== LOC100813657 ATP synthase subunit gamma, Glycine max [I1KD09] ==

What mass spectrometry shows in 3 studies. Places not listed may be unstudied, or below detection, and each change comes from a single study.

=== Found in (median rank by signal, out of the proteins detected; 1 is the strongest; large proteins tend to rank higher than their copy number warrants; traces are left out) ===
root  rank 430 of 5500 (1 study)
radicle  rank 390 of 3100 (1 study)
tofu  rank 580 of 1300 (1 study)
miso (microbial community with Glycine max)  rank 560 of 1200 (1 study)